== N-Acetylglucosamine 1-phosphate ==

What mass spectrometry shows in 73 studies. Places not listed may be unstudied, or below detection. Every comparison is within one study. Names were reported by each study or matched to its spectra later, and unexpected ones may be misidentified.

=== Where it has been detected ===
  liver (Mus musculus)	4 studies
  heart (Mus musculus)	3 studies
  blood serum (Mus musculus)	3 studies
  skeletal muscle (Bos taurus)	2 studies
  liver (Homo sapiens)	2 studies
  skeletal muscle (Homo sapiens)	2 studies
  frontal cortex (Mus musculus)	2 studies
  liver (Rattus norvegicus)	2 studies
  hippocampus (Rattus norvegicus)	2 studies
  right ventricle (Rattus norvegicus)	2 studies
  cultured cells (Saccharomyces cerevisiae)	2 studies
  whole animal (Caenorhabditis elegans)	1 study
  mother bulb (Corydalis yanhusuo)	1 study
  son bulb (Corydalis yanhusuo)	1 study
  CHO cells (Cricetulus griseus)	1 study
  fruit (Eriobotrya japonica)	1 study
  latex (Hevea brasiliensis)	1 study
  HTR-8/SVneo cells (Homo sapiens)	1 study
  blood platelets (Homo sapiens)	1 study
  fallopian tube epithelial cells (Homo sapiens)	1 study
  ovarian cancer cells (Homo sapiens)	1 study
  feces (Homo sapiens)	1 study
  ICC21 cells (Homo sapiens)	1 study
  blood serum (Homo sapiens)	1 study
  xenograft tumor (Homo sapiens with Mus musculus)	1 study
  primary tumor (Homo sapiens)	1 study
  metastatic tumor (Homo sapiens)	1 study
  MIA PaCa-2 cells (Homo sapiens)	1 study
  IMR-90 cells (Homo sapiens)	1 study
  A-498 cells (Homo sapiens)	1 study
  UMRC-2 cells (Homo sapiens)	1 study
  UMRC-6 cells (Homo sapiens)	1 study
  HEK293 cells (Homo sapiens)	1 study
  liver (Macaca fascicularis)	1 study
  blood serum (Macaca fascicularis)	1 study
  hepatic portal vein serum (Macaca fascicularis)	1 study
  cecal contents (Mesocricetus auratus)	1 study
  feces (Mus musculus with Clostridia)	1 study
  skeletal muscle (Mus musculus)	1 study
  RAW264.7 cells (Mus musculus)	1 study
  RAW264.7 cells (Mus musculus with murine norovirus 1)	1 study
  bone marrow (Mus musculus)	1 study
  lung (Mus musculus)	1 study
  feces (Mus musculus)	1 study
  small intestine contents (Mus musculus)	1 study
  podocytes (Mus musculus)	1 study
  kidney (Mus musculus)	1 study
  brown adipose tissue (Mus musculus)	1 study
  hematopoietic stem and progenitor cells (Mus musculus)	1 study
  blood plasma (Mus musculus)	1 study
  tumor-infiltrating neutrophils (Mus musculus)	1 study
  cecum (Mus musculus)	1 study
  cecum (Mus musculus with microbial community)	1 study
  CD8+ T cells (Mus musculus)	1 study
  cecal contents (Mus musculus)	1 study
  cultured kidney cells (Mus musculus)	1 study
  colon mucosa (Mus musculus)	1 study
  cortex (Mus musculus)	1 study
  hippocampus (Mus musculus)	1 study
  gastrocnemius muscle (Mus musculus)	1 study
  3T3-L1 cells (Mus musculus)	1 study
  astrocytes (Mus musculus)	1 study
  colon (Mus musculus)	1 study
  cultured cells (Mycobacterium tuberculosis)	1 study
  cultured cells (Porphyromonas gingivalis)	1 study
  retina (Rattus norvegicus)	1 study
  gastrocnemius muscle (Rattus norvegicus)	1 study
  heart (Rattus norvegicus)	1 study
  kidney (Rattus norvegicus)	1 study
  lung (Rattus norvegicus)	1 study
  brown adipose tissue (Rattus norvegicus)	1 study
  white adipose tissue (Rattus norvegicus)	1 study
  tachyzoites (Toxoplasma gondii)	1 study
  gut (microbial community with Mus musculus)	1 study
  small intestine contents (microbial community with Mus musculus)	1 study
  cecal contents (microbial community with Mus musculus)	1 study
  feces (microbial community with Mus musculus)	1 study
  feces (microbial community with Homo sapiens)	1 study

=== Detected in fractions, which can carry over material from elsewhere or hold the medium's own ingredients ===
  cardiac fibroblasts, culture medium (Homo sapiens)	1 study

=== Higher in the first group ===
  mouse 3T3-L1 cells | day 7 of differentiation vs day 0, control siRNA | 3.1x (n=3)
  serum of patients tested for SARS-CoV-2 | mild COVID-19 vs SARS-CoV-2 negative | 13x (n=17)
  serum of patients tested for SARS-CoV-2 | severe COVID-19 vs SARS-CoV-2 negative | 4.5x (n=15)
  cecal contents of BALB/c mice colonized with a 14-member synthetic human gut microbiota vs cecal contents of germ-free BALB/c mice | 14SM colonization vs germ-free, both on fiber-free diet | 3.4x (n=4)
  cecal contents of BALB/c mice colonized with a 14-member synthetic human gut microbiota vs cecal contents of germ-free BALB/c mice | 14SM colonization vs germ-free, both on fiber-rich diet | 2.2x (n=4)
  drug-sensitive Mycobacterium tuberculosis grown on agar-supported filters | 20 mM trehalose vs untreated | 2.2x (n=45)
  extensively drug-resistant Mycobacterium tuberculosis grown on agar-supported filters | 20 mM trehalose vs untreated | 1.7x (n=45)
  totally drug-resistant Mycobacterium tuberculosis grown on agar-supported filters | 20 mM trehalose vs untreated | 1.6x (n=45)
  heart tissue of mice | CHCHD10 S55L mutant vs wild type at 125 days | 2x (n=6)
  human HTR-8/SVneo trophoblast cells | DCVC (6 h) vs untreated | 2.7x (n=5)
  differentiated mouse podocyte cell line cells | Pgc1-alpha overexpression vs Tug1 knockdown alone | 1.6x (n=3)
  right ventricular free wall of adult male rats | monocrotaline with vehicle vs control | 2.3x (n=10)
  Toxoplasma gondii tachyzoites grown in human myotube cultures and filter-purified | sodium fluoroacetate (500 µM, 3 d) vs solvent control | 3.5x (n=3)
  whole Caenorhabditis elegans worms | fasting for 4 hours vs fed ad libitum | 7.9x (n=3)

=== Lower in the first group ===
  mouse 3T3-L1 cells | Idh3b siRNA vs control siRNA, day 7 of differentiation | 2.1x (n=3)
  luminal contents of the cecum of C57BL/6 mice | amoxicillin vs vehicle | 5.7x (n=6)
  luminal contents of the colon of C57BL/6 mice | amoxicillin vs vehicle | 38x (n=5)
  mouse Ift88-null kidney cells | Ift88 knockout vs Ift88 rescue | 2.1x (n=6)
  luminal contents of the distal small intestine of C57BL/6 mice | amoxicillin vs vehicle | 5.3x (n=6)
  human feces | colorectal adenoma vs healthy controls | 2.5x (n=30)
  luminal contents of the mid small intestine of C57BL/6 mice | amoxicillin vs vehicle | 11x (n=6)
  right ventricular free wall of adult male rats | SC144 vs vehicle, both in monocrotaline rats | 1.8x (n=10)

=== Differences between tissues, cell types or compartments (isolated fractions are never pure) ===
  Corydalis yanhusuo | son bulb vs mother bulb, expansion period | 1.6x lower (n=3)